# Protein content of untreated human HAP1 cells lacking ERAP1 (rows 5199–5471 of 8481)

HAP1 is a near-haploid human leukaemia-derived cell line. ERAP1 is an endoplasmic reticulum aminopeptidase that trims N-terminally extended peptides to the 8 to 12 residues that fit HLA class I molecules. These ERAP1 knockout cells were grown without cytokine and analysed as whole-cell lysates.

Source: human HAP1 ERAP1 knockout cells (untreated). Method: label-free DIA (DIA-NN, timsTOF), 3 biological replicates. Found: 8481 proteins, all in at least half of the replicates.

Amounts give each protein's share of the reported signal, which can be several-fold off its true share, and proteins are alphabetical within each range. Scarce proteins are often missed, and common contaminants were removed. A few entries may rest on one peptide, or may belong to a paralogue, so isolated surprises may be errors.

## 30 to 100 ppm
ARID4B (AT-rich interactive domain-containing protein 4B); C1orf198 (Uncharacterized protein C1orf198); CERS5 (Ceramide synthase 5); EXO1 (Exonuclease 1); FHL3 (Four and a half LIM domains protein 3); MAP4K3 (Mitogen-activated protein kinase kinase kinase kinase 3); MED30 (Mediator of RNA polymerase II transcription subunit 30); MOCS3 (Adenylyltransferase and sulfurtransferase MOCS3); MPHOSPH6 (M-phase phosphoprotein 6); MRPL43 (Large ribosomal subunit protein mL43); PROSER2 (Proline and serine-rich protein 2); SLC25A16 (Solute carrier family 25 member 16); TBC1D10B (TBC1 domain family member 10B); TM7SF2 (Delta(14)-sterol reductase TM7SF2).
ZFP91 (E3 ubiquitin-protein ligase ZFP91).

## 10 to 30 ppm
ABCA3 (Phospholipid-transporting ATPase ABCA3); ACAD8 (Isobutyryl-CoA dehydrogenase, mitochondrial); ADAM17 (Disintegrin and metalloproteinase domain-containing protein 17); ADAT3 (Probable inactive tRNA-specific adenosine deaminase-like protein 3); ADGRE5 (Adhesion G protein-coupled receptor E5); ADNP2 (Activity-dependent neuroprotector homeobox protein 2); AIF1L (Allograft inflammatory factor 1-like); ALKBH4 (Alpha-ketoglutarate-dependent dioxygenase alkB homolog 4); AMACR (Alpha-methylacyl-CoA racemase); AMZ2 (Archaemetzincin-2); ANAPC10 (Anaphase-promoting complex subunit 10); APOL2 (Apolipoprotein L2); ARHGAP19 (Rho GTPase-activating protein 19); ARHGAP8 (Rho GTPase-activating protein 8); ARID5B (AT-rich interactive domain-containing protein 5B); ARL5B (ADP-ribosylation factor-like protein 5B); ARMC5 (Armadillo repeat-containing protein 5); ARRB1 (Beta-arrestin-1); ASAP3 (Arf-GAP with SH3 domain, ANK repeat and PH domain-containing protein 3); ASL (Argininosuccinate lyase); ASPM (Abnormal spindle-like microcephaly-associated protein); ATAD2B (ATPase family AAA domain-containing protein 2B); ATG2A (Autophagy-related protein 2 homolog A); ATP7A (Copper-transporting ATPase 1); ATRN (Attractin); B4GALT4 (Beta-1,4-galactosyltransferase 4); BAG4 (BAG family molecular chaperone regulator 4); BARD1 (BRCA1-associated RING domain protein 1); BIRC2 (Baculoviral IAP repeat-containing protein 2).
BLOC1S4 (Biogenesis of lysosome-related organelles complex 1 subunit 4); BMI1 (Polycomb complex protein BMI-1); BORCS5 (BLOC-1-related complex subunit 5); BRIP1 (Fanconi anemia group J protein); BTN2A1 (Butyrophilin subfamily 2 member A1); C5orf24 (UPF0461 protein C5orf24); CBX4 (E3 SUMO-protein ligase CBX4); CC2D1B (Coiled-coil and C2 domain-containing protein 1B); CCDC85C (Coiled-coil domain-containing protein 85C); CCDC88C (Protein Daple); CDC42EP4 (Cdc42 effector protein 4); CDH6 (Cadherin-6); CFAP157 (Cilia- and flagella-associated protein 157); CHAC2 (Glutathione-specific gamma-glutamylcyclotransferase 2); CHCHD5 (Coiled-coil-helix-coiled-coil-helix domain-containing protein 5); CKAP2L (Cytoskeleton-associated protein 2-like); CKS2 (Cyclin-dependent kinases regulatory subunit 2); CMTR2 (Cap-specific mRNA (nucleoside-2'-O-)-methyltransferase 2); CNNM4 (Metal transporter CNNM4); CNOT4 (CCR4-NOT transcription complex subunit 4); COMMD3 (COMM domain-containing protein 3); COX11 (Cytochrome c oxidase assembly protein COX11, mitochondrial); COX18 (Cytochrome c oxidase assembly protein COX18, mitochondrial); COX19 (Cytochrome c oxidase assembly protein COX19); COX7A2L (Cytochrome c oxidase subunit 7A2-like, mitochondrial); CPNE8 (Copine-8); CYB5R4 (Cytochrome b5 reductase 4); CYBC1 (Cytochrome b-245 chaperone 1); CYTH3 (Cytohesin-3).
DCAF10 (DDB1- and CUL4-associated factor 10); DCAF4 (DDB1- and CUL4-associated factor 4); DDHD1 (Phospholipase DDHD1); DDX55 (ATP-dependent RNA helicase DDX55); DECR2 (Peroxisomal 2,4-dienoyl-CoA reductase [(3E)-enoyl-CoA-producing]); DESI1 (Desumoylating isopeptidase 1); DGKA (Diacylglycerol kinase alpha); DGKZ (Diacylglycerol kinase zeta); DIPK1B (Divergent protein kinase domain 1B); DNA2 (DNA replication ATP-dependent helicase/nuclease DNA2); DNAJB12 (DnaJ homolog subfamily B member 12); DNAJC1 (DnaJ homolog subfamily C member 1); DNAJC30 (DnaJ homolog subfamily C member 30, mitochondrial); DOCK6 (Dedicator of cytokinesis protein 6); DOK1 (Docking protein 1); DSTYK (Dual serine/threonine and tyrosine protein kinase); EEPD1 (Endonuclease/exonuclease/phosphatase family domain-containing protein 1); EHBP1 (EH domain-binding protein 1); ELMO2 (Engulfment and cell motility protein 2); ELOF1 (Transcription elongation factor 1 homolog); ELOVL1 (Very long chain fatty acid elongase 1); ELP5 (Elongator complex protein 5); ESCO2 (N-acetyltransferase ESCO2); EXOG (Nuclease EXOG, mitochondrial); EXTL2 (Exostosin-like 2); FAM193A (Protein FAM193A); FARS2 (Phenylalanine--tRNA ligase, mitochondrial); FBXL19 (F-box/LRR-repeat protein 19); FBXL20 (F-box/LRR-repeat protein 20).
FBXO11 (F-box only protein 11); FIRRM (FIGNL1-interacting regulator of recombination and mitosis); FMNL2 (Formin-like protein 2); FSAF1 (40S small subunit processome assembly factor 1); FTSJ1 (tRNA (cytidine(32)/guanosine(34)-2'-O)-methyltransferase); FUCA2 (Plasma alpha-L-fucosidase); GALNT1 (Polypeptide N-acetylgalactosaminyltransferase 1); GALNT11 (Polypeptide N-acetylgalactosaminyltransferase 11); GLCE (D-glucuronyl C5-epimerase); GLI2 (Zinc finger protein GLI2); GNAZ (Guanine nucleotide-binding protein G(z) subunit alpha); GPAM (Glycerol-3-phosphate acyltransferase 1, mitochondrial); GPAT3 (Glycerol-3-phosphate acyltransferase 3); GPATCH1 (G patch domain-containing protein 1); GTF2H4 (General transcription factor IIH subunit 4); HAUS7 (HAUS augmin-like complex subunit 7); HEATR5A (HEAT repeat-containing protein 5A); HECTD4 (Probable E3 ubiquitin-protein ligase HECTD4); HMGCR (3-hydroxy-3-methylglutaryl-coenzyme A reductase); HSPG2 (Basement membrane-specific heparan sulfate proteoglycan core protein); ISCA1 (Iron-sulfur cluster assembly 1 homolog, mitochondrial); JADE3 (Protein Jade-3); KBTBD11 (Kelch repeat and BTB domain-containing protein 11); KCTD3 (BTB/POZ domain-containing protein KCTD3); KDM4A (Lysine-specific demethylase 4A); KIF7 (Kinesin-like protein KIF7); KLC3 (Kinesin light chain 3); KLHL12 (Kelch-like protein 12); KLHL22 (Kelch-like protein 22).
LAMTOR3 (Ragulator complex protein LAMTOR3); LBH (Protein LBH); LDOC1 (Protein LDOC1); LIN37 (Protein lin-37 homolog); LMF2 (Lipase maturation factor 2); LPIN1 (Phosphatidate phosphatase LPIN1); MANBA (Beta-mannosidase); MAST2 (Microtubule-associated serine/threonine-protein kinase 2); MCRIP1 (Mapk-regulated corepressor-interacting protein 1); MEIS1 (Homeobox protein Meis1); METAP1D (Methionine aminopeptidase 1D, mitochondrial); MEX3D (RNA-binding protein MEX3D); MFN1 (Mitofusin-1); MIA2 (Melanoma inhibitory activity protein 2); MIEF1 (Mitochondrial ribosome and complex I assembly factor AltMIEF1); MIS18BP1 (Mis18-binding protein 1); MOB2 (MOB kinase activator 2); MRGBP (MRG/MORF4L-binding protein); MRPL28 (Large ribosomal subunit protein bL28m); MRPL34 (Large ribosomal subunit protein bL34m); MSH4 (MutS protein homolog 4); MTMR12 (Myotubularin-related protein 12); MTNAP1 (Mitochondrial nucleoid-associated protein 1); MUL1 (Mitochondrial ubiquitin ligase activator of NFKB 1); MYL6B (Myosin light chain 6B); MYO9A (Unconventional myosin-IXa); MZT2A (Mitotic-spindle organizing protein 2A); NET1 (Neuroepithelial cell-transforming gene 1 protein); NEURL4 (Neuralized-like protein 4).
NKTR (NK-tumor recognition protein); NOTCH1 (Neurogenic locus notch homolog protein 1); NPAT (Protein NPAT); NPRL3 (GATOR1 complex protein NPRL3); NT5C1A (Cytosolic 5'-nucleotidase 1A); OSBPL2 (Oxysterol-binding protein-related protein 2); OTUD5 (OTU domain-containing protein 5); OXNAD1 (Oxidoreductase NAD-binding domain-containing protein 1); P4HTM (Transmembrane prolyl 4-hydroxylase); PARP12 (Protein mono-ADP-ribosyltransferase PARP12); PAXIP1 (PAX-interacting protein 1); PDLIM2 (PDZ and LIM domain protein 2); PDSS2 (All trans-polyprenyl-diphosphate synthase PDSS2); PIAS1 (E3 SUMO-protein ligase PIAS1); PLEKHG1 (Pleckstrin homology domain-containing family G member 1); PLEKHG4 (Puratrophin-1); PNMA1 (Paraneoplastic antigen Ma1); POGK (Pogo transposable element with KRAB domain); POLR3G (DNA-directed RNA polymerase III subunit RPC7); POLR3K (DNA-directed RNA polymerase III subunit RPC10); POMGNT2 (Protein O-linked-mannose beta-1,4-N-acetylglucosaminyltransferase 2); POP4 (Ribonuclease P protein subunit p29); POU3F2 (POU domain, class 3, transcription factor 2); POU3F4 (POU domain, class 3, transcription factor 4); PPP1R2 (Protein phosphatase inhibitor 2); PRKACB (cAMP-dependent protein kinase catalytic subunit beta); PRKCZ (Protein kinase C zeta type); PRMT6 (Protein arginine N-methyltransferase 6); PRR14L (Protein PRR14L).
PTAR1 (Protein prenyltransferase alpha subunit repeat-containing protein 1); PTPRJ (Receptor-type tyrosine-protein phosphatase eta); PTPRS (Receptor-type tyrosine-protein phosphatase S); PTTG1 (Securin); PTTG1IP (Pituitary tumor-transforming gene 1 protein-interacting protein); PXMP2 (Peroxisomal membrane protein 2); RABEP2 (Rab GTPase-binding effector protein 2); RALGAPA1 (Ral GTPase-activating protein subunit alpha-1); RC3H2 (Roquin-2); RECQL5 (ATP-dependent DNA helicase Q5); RERE (Arginine-glutamic acid dipeptide repeats protein); RETREG3 (Reticulophagy regulator 3); RHPN2 (Rhophilin-2); RMC1 (Regulator of MON1-CCZ1 complex); RMI2 (RecQ-mediated genome instability protein 2); RNASET2 (Ribonuclease T2); RSRC1 (Serine/Arginine-related protein 53); RUNX3 (Runt-related transcription factor 3); SDR39U1 (Epimerase family protein SDR39U1); SDSL (Serine dehydratase-like); SELENOK (Selenoprotein K); SELENOO (Protein adenylyltransferase SelO, mitochondrial); SELENOS (Selenoprotein S); SELENOT (Thioredoxin reductase-like selenoprotein T); SERINC3 (Serine incorporator 3); SETD2 (Histone-lysine N-methyltransferase SETD2); SGPP1 (Sphingosine-1-phosphate phosphatase 1); SH3KBP1 (SH3 domain-containing kinase-binding protein 1); SIN3B (Paired amphipathic helix protein Sin3b).
SLC20A1 (Sodium-dependent phosphate transporter 1); SLC25A17 (Peroxisomal membrane protein PMP34); SLC25A29 (Mitochondrial basic amino acids transporter); SLC30A9 (Proton-coupled zinc antiporter SLC30A9, mitochondrial); SMDT1 (Essential MCU regulator, mitochondrial); SNRNP48 (U11/U12 small nuclear ribonucleoprotein 48 kDa protein); SP1 (Transcription factor Sp1); STX4 (Syntaxin-4); SUPT7L (STAGA complex 65 subunit gamma); TAF1 (Transcription initiation factor TFIID subunit 1); TAF12 (Transcription initiation factor TFIID subunit 12); TBC1D24 (TBC1 domain family member 24); TBC1D9 (TBC1 domain family member 9); TBPL1 (TATA box-binding protein-like 1); THAP12 (52 kDa repressor of the inhibitor of the protein kinase); TM9SF1 (Transmembrane 9 superfamily member 1); TMEM177 (Transmembrane protein 177); TMEM38B (Trimeric intracellular cation channel type B); TMEM65 (Transmembrane protein 65); TMEM68 (DGAT1/2-independent enzyme synthesizing storage lipids); TMEM87A (Transmembrane protein 87A); TNRC6A (Trinucleotide repeat-containing gene 6A protein); TRAPPC6B (Trafficking protein particle complex subunit 6B); TSC22D1 (TSC22 domain family protein 1); TSEN15 (tRNA-splicing endonuclease subunit Sen15); TTI2 (TELO2-interacting protein 2); TUSC3 (Dolichyl-diphosphooligosaccharide--protein glycosyltransferase subunit TUSC3); TXNDC15 (Thioredoxin domain-containing protein 15); TYMP (Thymidine phosphorylase).
TYSND1 (Peroxisomal leader peptide-processing protease); TYW1 (S-adenosyl-L-methionine-dependent tRNA 4-demethylwyosine synthase TYW1); UBAC1 (Ubiquitin-associated domain-containing protein 1); UFM1 (Ubiquitin-fold modifier 1); UNC93B1 (Protein unc-93 homolog B1); UNK (RING finger protein unkempt homolog); USP40 (Ubiquitin carboxyl-terminal hydrolase 40); USP42 (Ubiquitin carboxyl-terminal hydrolase 42); UTF1 (Undifferentiated embryonic cell transcription factor 1); UXT (Protein UXT); VPS13A (Intermembrane lipid transfer protein VPS13A); WARS2 (Tryptophan--tRNA ligase, mitochondrial); WDFY3 (WD repeat and FYVE domain-containing protein 3); WDR20 (WD repeat-containing protein 20); WDR59 (GATOR2 complex protein WDR59); XYLB (Xylulose kinase); YAF2 (YY1-associated factor 2); YIPF5 (Protein YIPF5); ZBTB5 (Zinc finger and BTB domain-containing protein 5); ZCCHC9 (Zinc finger CCHC domain-containing protein 9); ZFYVE21 (Zinc finger FYVE domain-containing protein 21); ZNF385B (Zinc finger protein 385B); ZNF512B (Zinc finger protein 512B); ZNF536 (Zinc finger protein 536); ZNF668 (Zinc finger protein 668); ZNG1B (Zinc-regulated GTPase metalloprotein activator 1B).